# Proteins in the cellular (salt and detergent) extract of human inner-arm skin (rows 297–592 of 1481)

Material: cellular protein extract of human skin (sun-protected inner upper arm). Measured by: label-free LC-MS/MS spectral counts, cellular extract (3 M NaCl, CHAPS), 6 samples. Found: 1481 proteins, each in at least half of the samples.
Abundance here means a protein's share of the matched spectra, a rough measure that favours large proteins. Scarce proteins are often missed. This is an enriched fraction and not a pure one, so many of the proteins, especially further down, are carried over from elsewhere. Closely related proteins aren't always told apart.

PDIA4 (Protein disulfide-isomerase A4): 0.076%, annotated in: endoplasmic reticulum and melanosome; ILF3 (Interleukin enhancer-binding factor 3): 0.075%, annotated in: nucleus and nucleolus; CFD (Complement factor D): 0.075%, annotated in: secreted; ANXA7 (Annexin A7): 0.075%; APOA2 (Apolipoprotein A-II): 0.074%, annotated in: secreted; CAPNS1 (Calpain small subunit 1): 0.074%, annotated in: cytoplasm and cell membrane; YWHAB (14-3-3 protein beta/alpha): 0.073%, annotated in: cytoplasm and melanosome; IDH1 (Isocitrate dehydrogenase [NADP] cytoplasmic): 0.073%, annotated in: cytoplasm and cytosol; SLC25A5 (ADP/ATP translocase 2): 0.073%, annotated in: mitochondrion and membrane; SAMHD1 (Deoxynucleoside triphosphate triphosphohydrolase SAMHD1): 0.073%, annotated in: nucleus and chromosome; USP5 (Ubiquitin carboxyl-terminal hydrolase 5): 0.073%, annotated in: cytoplasm and stress granule; CFI (Complement factor I): 0.073%, annotated in: secreted and extracellular space; RPS3A (Small ribosomal subunit protein eS1): 0.073%, annotated in: cytoplasm and nucleus; PCOLCE (Procollagen C-endopeptidase enhancer 1): 0.073%, annotated in: secreted; TXN (Thioredoxin): 0.073%, annotated in: nucleus and cytoplasm; HNRNPD (Heterogeneous nuclear ribonucleoprotein D0): 0.073%, annotated in: nucleus and cytoplasm.
MAPK1 (Mitogen-activated protein kinase 1): 0.072%, annotated in: cytoplasm and cytoskeleton; RPS4X (Small ribosomal subunit protein eS4, X isoform): 0.072%, annotated in: cytoplasm and nucleus; RAB14 (Ras-related protein Rab-14): 0.072%, annotated in: recycling endosome and early endosome membrane; ASPN (Asporin): 0.072%, annotated in: secreted and extracellular space; PRDX5 (Peroxiredoxin-5, mitochondrial): 0.071%, annotated in: mitochondrion and cytoplasm; CALD1 (Caldesmon): 0.071%, annotated in: cytoplasm and cytoskeleton; RPL5 (Large ribosomal subunit protein uL18): 0.071%, annotated in: cytoplasm and nucleus; RPL12 (Large ribosomal subunit protein uL11): 0.071%, annotated in: cytoplasm; S100A11 (Protein S100-A11): 0.07%, annotated in: cytoplasm and nucleus; SOD1 (Superoxide dismutase [Cu-Zn]): 0.069%, annotated in: cytoplasm and nucleus; RAN (GTP-binding nuclear protein Ran): 0.068%, annotated in: nucleus and cytoplasm; SYNCRIP (Heterogeneous nuclear ribonucleoprotein Q): 0.068%, annotated in: cytoplasm and microsome; DSTN (Destrin): 0.068%; LAP3 (Cytosol aminopeptidase): 0.067%, annotated in: cytoplasm; CNDP2 (Cytosolic non-specific dipeptidase): 0.067%, annotated in: cytoplasm; PSAP (Prosaposin): 0.067%, annotated in: lysosome and secreted.
RPS7 (Small ribosomal subunit protein eS7): 0.067%, annotated in: cytoplasm and cytoskeleton; TCP1 (T-complex protein 1 subunit alpha): 0.066%, annotated in: cytoplasm and cytosol; STIP1 (Stress-induced-phosphoprotein 1): 0.066%, annotated in: cytoplasm and nucleus; MYL12A (Myosin regulatory light chain 12A): 0.065%; PRDX3 (Thioredoxin-dependent peroxide reductase, mitochondrial): 0.065%, annotated in: mitochondrion and cytoplasm; PDIA6 (Protein disulfide-isomerase A6): 0.065%, annotated in: endoplasmic reticulum and cell membrane; PNP (Purine nucleoside phosphorylase): 0.065%, annotated in: cytoplasm; HINT1 (Adenosine 5'-monophosphoramidase HINT1): 0.065%, annotated in: cytoplasm and nucleus; PRKCSH (Glucosidase 2 subunit beta): 0.064%, annotated in: endoplasmic reticulum; ESD (S-formylglutathione hydrolase): 0.064%, annotated in: cytoplasm and cytoplasmic vesicle; RPLP2 (Large ribosomal subunit protein P2): 0.064%; PPP1CA (Serine/threonine-protein phosphatase PP1-alpha catalytic subunit): 0.063%, annotated in: cytoplasm and nucleus; AKR1B1 (Aldo-keto reductase family 1 member B1): 0.063%, annotated in: cytoplasm; HNRNPL (Heterogeneous nuclear ribonucleoprotein L): 0.063%, annotated in: nucleus and nucleoplasm; S100A4 (Protein S100-A4): 0.063%, annotated in: secreted and nucleus; SEPTIN7 (Septin-7): 0.063%, annotated in: cytoplasm and chromosome.
C1R (Complement C1r subcomponent): 0.063%, annotated in: secreted and cell surface; IGHG4 (Immunoglobulin heavy constant gamma 4): 0.063%, annotated in: secreted and cell membrane; PPA1 (Inorganic pyrophosphatase): 0.063%, annotated in: cytoplasm; YWHAG (14-3-3 protein gamma): 0.063%, annotated in: cytoplasm and cytosol; BCAP31 (B-cell receptor-associated protein 31): 0.063%, annotated in: endoplasmic reticulum; ECHS1 (Enoyl-CoA hydratase, mitochondrial): 0.062%, annotated in: mitochondrion; COL3A1 (Collagen alpha-1(III) chain): 0.062%, annotated in: secreted and extracellular space; YWHAQ (14-3-3 protein theta): 0.062%, annotated in: cytoplasm; RAB11B (Ras-related protein Rab-11B): 0.062%, annotated in: recycling endosome membrane and cytoplasmic vesicle; RTN4 (Reticulon-4): 0.062%, annotated in: endoplasmic reticulum and cell membrane; CRYZ (Quinone oxidoreductase): 0.062%, annotated in: cytoplasm; PKP1 (Plakophilin-1): 0.062%, found in 5 of 6, annotated in: cell junction and desmosome; ARPC4 (Actin-related protein 2/3 complex subunit 4): 0.061%, annotated in: cytoplasm and cytoskeleton; NIBAN2 (Protein Niban 2): 0.061%, annotated in: cytoplasm and cytosol; CCT3 (T-complex protein 1 subunit gamma): 0.061%, annotated in: cytoplasm; EFEMP1 (EGF-containing fibulin-like extracellular matrix protein 1): 0.061%, annotated in: secreted and extracellular space.
C8A (Complement component C8 alpha chain): 0.061%, annotated in: secreted and target cell membrane; PDLIM1 (PDZ and LIM domain protein 1): 0.061%, annotated in: cytoplasm and cytoskeleton; APOD (Apolipoprotein D): 0.06%, annotated in: secreted; CDC42 (Cell division control protein 42 homolog): 0.06%, annotated in: cell membrane and cytoplasm; CSTB (Cystatin-B): 0.06%, annotated in: cytoplasm and nucleus; RPL3 (Large ribosomal subunit protein uL3): 0.059%, annotated in: nucleus and nucleolus; RPS12 (Small ribosomal subunit protein eS12): 0.059%, annotated in: cytoplasm and nucleus; MFAP4 (Microfibril-associated glycoprotein 4): 0.059%, annotated in: secreted and extracellular space; NDRG1 (Protein NDRG1): 0.059%, annotated in: cytoplasm and cytosol; AHCY (Adenosylhomocysteinase): 0.059%, annotated in: cytoplasm and melanosome; RPL11 (Large ribosomal subunit protein uL5): 0.059%, annotated in: nucleus and nucleolus; ARHGAP1 (Rho GTPase-activating protein 1): 0.059%, annotated in: cytoplasm; CCT4 (T-complex protein 1 subunit delta): 0.057%, annotated in: cytoplasm and melanosome; CCT6A (T-complex protein 1 subunit zeta): 0.057%, annotated in: cytoplasm; RBP4 (Retinol-binding protein 4): 0.057%, annotated in: secreted; AEBP1 (Adipocyte enhancer-binding protein 1): 0.057%, annotated in: secreted and cytoplasm.
CRYAB (Alpha-crystallin B chain): 0.057%, annotated in: cytoplasm and nucleus; SERPINF2 (Alpha-2-antiplasmin): 0.057%, annotated in: secreted; ALDH3A2 (Aldehyde dehydrogenase family 3 member A2): 0.057%, annotated in: microsome membrane and endoplasmic reticulum; RAB1A (Ras-related protein Rab-1A): 0.057%, annotated in: Golgi and endoplasmic reticulum; PRKDC (DNA-dependent protein kinase catalytic subunit): 0.056%, annotated in: nucleus and nucleolus; HSPA4 (Heat shock 70 kDa protein 4): 0.056%, annotated in: cytoplasm; ACTR2 (Actin-related protein 2): 0.056%, annotated in: cytoplasm and cytoskeleton; ATL3 (Atlastin-3): 0.056%, annotated in: endoplasmic reticulum; CAPZA2 (F-actin-capping protein subunit alpha-2): 0.056%; HDGF (Hepatoma-derived growth factor): 0.056%, annotated in: nucleus and cytoplasm; SSB (Lupus La protein): 0.056%, annotated in: nucleus; CD44 (CD44 antigen): 0.056%, annotated in: cell membrane and cell projection; CNN1 (Calponin-1): 0.055%; HNRNPC (Heterogeneous nuclear ribonucleoproteins C1/C2): 0.055%, annotated in: nucleus; CAPN2 (Calpain-2 catalytic subunit): 0.055%, annotated in: cytoplasm and cell membrane; HSPA9 (Stress-70 protein, mitochondrial): 0.055%, annotated in: mitochondrion and nucleus.
HBG1 (Hemoglobin subunit gamma-1): 0.055%; CCT5 (T-complex protein 1 subunit epsilon): 0.055%, annotated in: cytoplasm and cytoskeleton; MAP4 (Microtubule-associated protein 4): 0.055%, annotated in: cytoplasm and cytoskeleton; H1-0 (Histone H1.0): 0.054%, annotated in: nucleus and chromosome; ACAT1 (Acetyl-CoA acetyltransferase, mitochondrial): 0.054%, annotated in: mitochondrion; HP1BP3 (Heterochromatin protein 1-binding protein 3): 0.054%, annotated in: nucleus and chromosome; CYCS (Cytochrome c): 0.054%, annotated in: mitochondrion; DDAH2 (Putative hydrolase DDAH2): 0.053%, annotated in: cytoplasm and mitochondrion; SH3BGRL (Adapter SH3BGRL): 0.053%, annotated in: cytoplasm and cytosol; SND1 (Staphylococcal nuclease domain-containing protein 1): 0.053%, annotated in: cytoplasm and nucleus; AOC3 (Amine oxidase [copper-containing] 3): 0.053%, annotated in: cell membrane; RPS15A (Small ribosomal subunit protein uS8): 0.053%, annotated in: cytoplasm and nucleus; S100A6 (Protein S100-A6): 0.052%, annotated in: nucleus and cytoplasm; PSME1 (Proteasome activator complex subunit 1): 0.052%; RAP1A (Ras-related protein Rap-1A): 0.052%, annotated in: cell membrane and cytoplasm; GLO1 (Lactoylglutathione lyase): 0.052%.
TPP1 (Tripeptidyl-peptidase 1): 0.052%, annotated in: lysosome and melanosome; PLIN3 (Perilipin-3): 0.052%, annotated in: lipid droplet and endosome membrane; DBI (Acyl-CoA-binding protein): 0.052%, annotated in: endoplasmic reticulum and Golgi; RSU1 (Ras suppressor protein 1): 0.051%; RPN2 (Dolichyl-diphosphooligosaccharide--protein glycosyltransferase subunit 2): 0.051%, annotated in: endoplasmic reticulum; PSMA5 (Proteasome subunit alpha type-5): 0.051%, annotated in: cytoplasm and nucleus; CAPZA1 (F-actin-capping protein subunit alpha-1): 0.051%, annotated in: cytoplasm and cytoskeleton; RPL9 (Large ribosomal subunit protein uL6): 0.051%, found in 5 of 6, annotated in: cytoplasm; BANF1 (Barrier-to-autointegration factor): 0.05%, annotated in: nucleus and chromosome; RAD23B (UV excision repair protein RAD23 homolog B): 0.05%, annotated in: nucleus and cytoplasm; ANK1 (Ankyrin-1): 0.05%, found in 4 of 6, annotated in: cytoplasm and cytoskeleton; CBR3 (Carbonyl reductase [NADPH] 3): 0.05%, annotated in: cytoplasm; TUBB4B (Tubulin beta-4B chain): 0.05%, annotated in: cytoplasm and cytoskeleton; PTMA (Prothymosin alpha): 0.05%, annotated in: nucleus; PSMA6 (Proteasome subunit alpha type-6): 0.05%, annotated in: cytoplasm and nucleus; RNPEP (Aminopeptidase B): 0.049%, annotated in: secreted.
H1-5 (Histone H1.5): 0.049%, annotated in: nucleus and chromosome; KCTD12 (BTB/POZ domain-containing protein KCTD12): 0.049%, annotated in: presynaptic cell membrane and postsynaptic cell membrane; PON1 (Serum paraoxonase/arylesterase 1): 0.049%, annotated in: secreted and extracellular space; RPL7 (Large ribosomal subunit protein uL30): 0.049%, annotated in: cytoplasm; B2M (Beta-2-microglobulin): 0.049%, annotated in: secreted and cell surface; CPNE3 (Copine-3): 0.049%, annotated in: nucleus and cytoplasm; AGT (Angiotensinogen): 0.049%, annotated in: secreted; PYCARD (Apoptosis-associated speck-like protein containing a CARD): 0.049%, annotated in: cytoplasm and inflammasome; ESYT1 (Extended synaptotagmin-1): 0.048%, annotated in: endoplasmic reticulum and cell membrane; PGM1 (Phosphoglucomutase-1): 0.048%, annotated in: cytoplasm; DHX9 (ATP-dependent RNA helicase A): 0.048%, annotated in: nucleus and nucleoplasm; PSMA7 (Proteasome subunit alpha type-7): 0.048%, annotated in: cytoplasm and nucleus; RPL6 (Large ribosomal subunit protein eL6): 0.048%, annotated in: cytoplasm and cytosol; UGP2 (UTP--glucose-1-phosphate uridylyltransferase): 0.048%, annotated in: cytoplasm; ACO1 (Cytoplasmic aconitate hydratase): 0.048%, annotated in: cytoplasm and cytosol; RPS8 (Small ribosomal subunit protein eS8): 0.048%, annotated in: cytoplasm and membrane.
DDX3X (ATP-dependent RNA helicase DDX3X): 0.048%, annotated in: cell membrane and nucleus; RAB2A (Ras-related protein Rab-2A): 0.047%, annotated in: endoplasmic reticulum and melanosome; TMSB4X (Thymosin beta-4): 0.047%, annotated in: cytoplasm and cytoskeleton; RPL10A (Large ribosomal subunit protein uL1): 0.047%, found in 5 of 6, annotated in: cytoplasm; PGD (6-phosphogluconate dehydrogenase, decarboxylating): 0.047%, annotated in: cytoplasm; TMEM43 (Transmembrane protein 43): 0.047%, annotated in: endoplasmic reticulum and nucleus; OTUB1 (Ubiquitin thioesterase OTUB1): 0.047%, annotated in: cytoplasm; PABPC1 (Polyadenylate-binding protein 1): 0.047%, annotated in: cytoplasm and stress granule; RPS9 (Small ribosomal subunit protein uS4): 0.046%, annotated in: cytoplasm and nucleus; SERPINA3 (Alpha-1-antichymotrypsin): 0.046%, annotated in: secreted; DDB1 (DNA damage-binding protein 1): 0.046%, annotated in: cytoplasm and nucleus; PSMA3 (Proteasome subunit alpha type-3): 0.045%, annotated in: cytoplasm and nucleus; AHNAK2 (Protein AHNAK2): 0.045%, annotated in: nucleus; S100A16 (Protein S100-A16): 0.045%, annotated in: nucleus and nucleolus; ARG1 (Arginase-1): 0.045%, annotated in: cytoplasm and cytoplasmic granule; ITGB1 (Integrin beta-1): 0.045%, annotated in: cell membrane and cell projection.
HADH (Hydroxyacyl-coenzyme A dehydrogenase, mitochondrial): 0.045%, annotated in: mitochondrion; GNB2 (Guanine nucleotide-binding protein G(I)/G(S)/G(T) subunit beta-2): 0.044%, annotated in: cytoplasm and perinuclear region; LRP1 (Prolow-density lipoprotein receptor-related protein 1): 0.044%, annotated in: cell membrane and membrane; GDI1 (Rab GDP dissociation inhibitor alpha): 0.044%, annotated in: cytoplasm and Golgi; CCT7 (T-complex protein 1 subunit eta): 0.044%, annotated in: cytoplasm; ARPC1A (Actin-related protein 2/3 complex subunit 1A): 0.043%, found in 5 of 6, annotated in: cytoplasm and cytoskeleton; SET (Protein SET): 0.043%, annotated in: cytoplasm and cytosol; IVL (Involucrin): 0.043%, annotated in: cytoplasm; PCYOX1 (Prenylcysteine oxidase 1): 0.043%, annotated in: lysosome; RPL26 (Large ribosomal subunit protein uL24): 0.043%, annotated in: cytoplasm; FH (Fumarate hydratase, mitochondrial): 0.043%, annotated in: mitochondrion and cytoplasm; RPL23A (Large ribosomal subunit protein uL23): 0.043%, annotated in: cytoplasm and nucleus; ANPEP (Aminopeptidase N): 0.043%, annotated in: cell membrane; AK3 (GTP:AMP phosphotransferase AK3, mitochondrial): 0.043%, annotated in: mitochondrion; MVP (Major vault protein): 0.043%, annotated in: cytoplasm and nucleus; AK2 (Adenylate kinase 2, mitochondrial): 0.043%, annotated in: mitochondrion.
NAGK (N-acetyl-D-glucosamine kinase): 0.043%; CYFIP1 (Cytoplasmic FMR1-interacting protein 1): 0.043%, annotated in: cytoplasm and perinuclear region; APRT (Adenine phosphoribosyltransferase): 0.043%, annotated in: cytoplasm; C1S (Complement C1s subcomponent): 0.042%, annotated in: secreted and cell surface; DDX17 (Probable ATP-dependent RNA helicase DDX17): 0.042%, annotated in: nucleus and nucleolus; RPS19 (Small ribosomal subunit protein eS19): 0.042%, annotated in: cytoplasm and nucleus; ARF6 (ADP-ribosylation factor 6): 0.042%, annotated in: cytoplasm and cytosol; PGLYRP2 (N-acetylmuramoyl-L-alanine amidase): 0.042%, annotated in: secreted and membrane; SERPINB12 (Serpin B12): 0.042%, annotated in: cytoplasm; GRHPR (Glyoxylate reductase/hydroxypyruvate reductase): 0.042%; ANXA11 (Annexin A11): 0.042%, annotated in: cytoplasm and melanosome; P0DOX2 (Immunoglobulin alpha-2 heavy chain): 0.041%, annotated in: secreted and cell membrane; IDE (Insulin-degrading enzyme): 0.041%, annotated in: cytoplasm and cytosol; CD59 (CD59 glycoprotein): 0.041%, annotated in: cell membrane and secreted; SARS1 (Serine--tRNA ligase, cytoplasmic): 0.041%, annotated in: cytoplasm and nucleus; PGLS (6-phosphogluconolactonase): 0.041%, annotated in: cytoplasm.
ALDH3A1 (Aldehyde dehydrogenase, dimeric NADP-preferring): 0.041%, annotated in: cytoplasm; ETFA (Electron transfer flavoprotein subunit alpha, mitochondrial): 0.04%, annotated in: mitochondrion; MFAP5 (Microfibrillar-associated protein 5): 0.04%, annotated in: secreted and extracellular space; UBE2N (Ubiquitin-conjugating enzyme E2 N): 0.04%, annotated in: nucleus and cytoplasm; CFHR1 (Complement factor H-related protein 1): 0.04%, found in 5 of 6, annotated in: secreted; GSTO1 (Glutathione S-transferase omega-1): 0.04%, annotated in: cytoplasm and cytosol; APCS (Serum amyloid P-component): 0.04%, annotated in: secreted; AK1 (Adenylate kinase isoenzyme 1): 0.04%, found in 5 of 6, annotated in: cytoplasm; ILF2 (Interleukin enhancer-binding factor 2): 0.04%, annotated in: nucleus and nucleolus; C8B (Complement component C8 beta chain): 0.04%, annotated in: secreted and target cell membrane; ANP32A (Acidic leucine-rich nuclear phosphoprotein 32 family member A): 0.04%, annotated in: nucleus and cytoplasm; SPTA1 (Spectrin alpha chain, erythrocytic 1): 0.039%, found in 4 of 6, annotated in: cytoplasm and cytoskeleton; HSD17B4 (Peroxisomal multifunctional enzyme type 2): 0.039%, annotated in: peroxisome; HSPE1 (10 kDa heat shock protein, mitochondrial): 0.039%, annotated in: mitochondrion; MYLK (Myosin light chain kinase, smooth muscle): 0.039%, annotated in: cytoplasm and cell projection; AP2A2 (AP-2 complex subunit alpha-2): 0.039%, annotated in: cell membrane and membrane.
GLOD4 (Glyoxalase domain-containing protein 4): 0.039%, annotated in: mitochondrion; LAMP1 (Lysosome-associated membrane glycoprotein 1): 0.038%, annotated in: lysosome and endosome membrane; ASAH1 (Acid ceramidase): 0.038%, annotated in: lysosome and secreted; C8G (Complement component C8 gamma chain): 0.038%, annotated in: secreted and target cell membrane; EIF3A (Eukaryotic translation initiation factor 3 subunit A): 0.038%, annotated in: cytoplasm; ARF1 (ADP-ribosylation factor 1): 0.038%, annotated in: Golgi and synapse; PGM2 (Phosphopentomutase): 0.038%, annotated in: cytoplasm and cytosol; APMAP (Adipocyte plasma membrane-associated protein): 0.038%, found in 5 of 6, annotated in: membrane; ARF4 (ADP-ribosylation factor 4): 0.038%, annotated in: Golgi and membrane; ACSL1 (Long-chain-fatty-acid--CoA ligase 1): 0.038%, found in 5 of 6, annotated in: mitochondrion and peroxisome; TXNDC5 (Thioredoxin domain-containing protein 5): 0.037%, annotated in: endoplasmic reticulum; CRIP1 (Cysteine-rich protein 1): 0.037%; DDX1 (ATP-dependent RNA helicase DDX1): 0.037%, found in 5 of 6, annotated in: nucleus and cytoplasm; RPL18 (Large ribosomal subunit protein eL18): 0.037%, annotated in: cytoplasm and cytosol; ARHGDIB (Rho GDP-dissociation inhibitor 2): 0.037%, annotated in: cytoplasm and cytosol; S100A9 (Protein S100-A9): 0.037%, annotated in: secreted and cytoplasm.
RTRAF (RNA transcription, translation and transport factor protein): 0.037%, annotated in: nucleus and cytoplasm; RPS5 (Small ribosomal subunit protein uS7): 0.037%, annotated in: cytoplasm and nucleus; DECR1 (2,4-dienoyl-CoA reductase [(3E)-enoyl-CoA-producing], mitochondrial): 0.037%, annotated in: mitochondrion; HPRT1 (Hypoxanthine-guanine phosphoribosyltransferase): 0.037%, annotated in: cytoplasm; ACTR1A (Alpha-centractin): 0.037%, annotated in: cytoplasm and cytoskeleton; CALML3 (Calmodulin-like protein 3): 0.037%; AP1B1 (AP-1 complex subunit beta-1): 0.037%, found in 5 of 6, annotated in: Golgi and cytoplasmic vesicle; FKBP1A (Peptidyl-prolyl cis-trans isomerase FKBP1A): 0.036%, annotated in: cytoplasm and cytosol; ALAD (Delta-aminolevulinic acid dehydratase): 0.036%, annotated in: cytoplasm and cytosol; ADD1 (Alpha-adducin): 0.036%, annotated in: cytoplasm and cytoskeleton; ATP5F1C (ATP synthase F(1) complex subunit gamma, mitochondrial): 0.036%, annotated in: mitochondrion; C1QC (Complement C1q subcomponent subunit C): 0.036%, annotated in: secreted and cell surface; JCHAIN (Immunoglobulin J chain): 0.036%, found in 5 of 6, annotated in: secreted; PLIN4 (Perilipin-4): 0.036%, found in 3 of 6, annotated in: cell membrane and cytoplasm; PEPD (Xaa-Pro dipeptidase): 0.036%; ABHD14B (Putative protein-lysine deacylase ABHD14B): 0.036%, annotated in: cytoplasm and nucleus.
CD5L (CD5 antigen-like): 0.036%, found in 5 of 6, annotated in: secreted and cytoplasm; HEXB (Beta-hexosaminidase subunit beta): 0.036%, annotated in: lysosome and cytoplasmic vesicle; PPP2CB (Serine/threonine-protein phosphatase 2A catalytic subunit beta isoform): 0.036%, annotated in: cytoplasm and nucleus; SERPINA7 (Thyroxine-binding globulin): 0.036%, found in 5 of 6, annotated in: secreted; PPA2 (Inorganic pyrophosphatase 2, mitochondrial): 0.035%, annotated in: mitochondrion; ARL6IP5 (PRA1 family protein 3): 0.035%, annotated in: endoplasmic reticulum and cell membrane; RPS11 (Small ribosomal subunit protein uS17): 0.035%, found in 5 of 6, annotated in: cytoplasm and nucleus; DYNLL1 (Dynein light chain 1, cytoplasmic): 0.035%, annotated in: cytoplasm and cytoskeleton; HLA-A (HLA class I histocompatibility antigen, A alpha chain): 0.035%, annotated in: cell membrane and endoplasmic reticulum; CTNNA1 (Catenin alpha-1): 0.035%, annotated in: cytoplasm and cytoskeleton; PDCD4 (Programmed cell death protein 4): 0.035%, annotated in: nucleus and cytoplasm; HLA-B (HLA class I histocompatibility antigen, B alpha chain): 0.035%, annotated in: cell membrane and endoplasmic reticulum; CD81 (CD81 antigen): 0.035%, annotated in: cell membrane and basolateral cell membrane; COL4A2 (Collagen alpha-2(IV) chain): 0.035%, annotated in: secreted and extracellular space; RPL7A (Large ribosomal subunit protein eL8): 0.035%, annotated in: cytoplasm; DMKN (Dermokine): 0.035%, annotated in: secreted.
PSMA1 (Proteasome subunit alpha type-1): 0.035%, annotated in: cytoplasm and nucleus; MTPN (Myotrophin): 0.035%, annotated in: cytoplasm and nucleus; PDHB (Pyruvate dehydrogenase E1 component subunit beta, mitochondrial): 0.035%, annotated in: mitochondrion; HNRNPAB (Heterogeneous nuclear ribonucleoprotein A/B): 0.035%, annotated in: nucleus and cytoplasm; TPM3 (Tropomyosin alpha-3 chain): 0.034%, annotated in: cytoplasm and cytoskeleton; PEA15 (Astrocytic phosphoprotein PEA-15): 0.034%, annotated in: cytoplasm; S100A14 (Protein S100-A14): 0.034%, annotated in: cytoplasm; YWHAH (14-3-3 protein eta): 0.034%; PAICS (Bifunctional phosphoribosylaminoimidazole carboxylase/phosphoribosylaminoimidazole succinocarboxamide synthetase): 0.034%; APEX1 (DNA repair nuclease/redox regulator APEX1): 0.034%, annotated in: nucleus and nucleolus; RAB5C (Ras-related protein Rab-5C): 0.034%, annotated in: cell membrane and early endosome membrane; SPTB (Spectrin beta chain, erythrocytic): 0.034%, found in 5 of 6, annotated in: cytoplasm and cytoskeleton; HMGB2 (High mobility group protein B2): 0.034%, annotated in: nucleus and chromosome; DLST (Dihydrolipoyllysine-residue succinyltransferase component of 2-oxoglutarate dehydrogenase complex, mitochondrial): 0.034%, annotated in: mitochondrion and nucleus; ERP44 (Endoplasmic reticulum resident protein 44): 0.034%, found in 5 of 6, annotated in: endoplasmic reticulum; C1QB (Complement C1q subcomponent subunit B): 0.034%, annotated in: secreted and cell surface.
PSME2 (Proteasome activator complex subunit 2): 0.034%; DCTN2 (Dynactin subunit 2): 0.033%, annotated in: cytoplasm and cytoskeleton; RPN1 (Dolichyl-diphosphooligosaccharide--protein glycosyltransferase subunit 1): 0.033%, annotated in: endoplasmic reticulum and melanosome; TUBA4A (Tubulin alpha-4A chain): 0.033%, annotated in: cytoplasm and cytoskeleton; EIF6 (Eukaryotic translation initiation factor 6): 0.033%, annotated in: cytoplasm and nucleus; PSMA4 (Proteasome subunit alpha type-4): 0.033%, annotated in: cytoplasm and nucleus; CMPK1 (UMP-CMP kinase): 0.033%, annotated in: nucleus and cytoplasm; ARL8B (ADP-ribosylation factor-like protein 8B): 0.033%, found in 5 of 6, annotated in: late endosome membrane and lysosome; PSMA2 (Proteasome subunit alpha type-2): 0.033%, found in 5 of 6, annotated in: cytoplasm and nucleus; SUB1 (Activated RNA polymerase II transcriptional coactivator p15): 0.033%, annotated in: nucleus; ARPC1B (Actin-related protein 2/3 complex subunit 1B): 0.033%, annotated in: cytoplasm and cytoskeleton; HNRNPM (Heterogeneous nuclear ribonucleoprotein M): 0.033%, annotated in: nucleus and nucleolus; CTNND1 (Catenin delta-1): 0.033%, found in 4 of 6, annotated in: cell junction and adherens junction; SH3BGRL3 (SH3 domain-binding glutamic acid-rich-like protein 3): 0.033%, annotated in: cytoplasm and cytosol; PSMB1 (Proteasome subunit beta type-1): 0.033%, annotated in: cytoplasm and nucleus; PTGES3 (Prostaglandin E synthase 3): 0.033%, annotated in: cytoplasm.
NUTF2 (Nuclear transport factor 2): 0.033%, annotated in: cytoplasm and cytosol; LANCL1 (Glutathione S-transferase LANCL1): 0.032%, annotated in: cytoplasm and cell membrane; DYNC1I2 (Cytoplasmic dynein 1 intermediate chain 2): 0.032%, annotated in: cytoplasm and cytoskeleton; GFUS (GDP-L-fucose synthase): 0.032%; FDPS (Farnesyl pyrophosphate synthase): 0.032%, annotated in: cytoplasm; SEPTIN11 (Septin-11): 0.032%, annotated in: cytoplasm and cytoskeleton; LYZ (Lysozyme C): 0.032%, annotated in: secreted; RPS13 (Small ribosomal subunit protein uS15): 0.031%, annotated in: cytoplasm and nucleus.